== Bordetella pertussis BP3467 Exported protein ==

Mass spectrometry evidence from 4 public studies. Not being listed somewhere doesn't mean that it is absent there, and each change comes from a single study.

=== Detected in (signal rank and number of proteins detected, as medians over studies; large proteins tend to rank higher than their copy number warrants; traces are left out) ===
  cultured cells [no. 610 of 1500 (4 studies, 360 to 910)]

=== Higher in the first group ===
  hfq deletion vs wild type, both in iron-replete medium — Bordetella pertussis Tohama I cultured in Steiner-Scholte medium — 1.7x (n=4)
  hfq deletion vs wild type, both in iron-depleted medium — Bordetella pertussis Tohama I cultured in Steiner-Scholte medium — 1.6x (n=4)